## BCL7C, BAF chromatin remodeling complex subunit BCL7C, Sus scrofa

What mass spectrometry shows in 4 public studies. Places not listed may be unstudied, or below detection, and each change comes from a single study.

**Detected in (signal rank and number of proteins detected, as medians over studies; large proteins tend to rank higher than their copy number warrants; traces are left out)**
* pancreatic ductal organoids — rank 2600 of 8300 (1 study)
* longissimus dorsi muscle — rank 2600 of 5100 (1 study)
* liver — rank 3300 of 5600 (1 study)
* lung — rank 3000 of 4600 (1 study)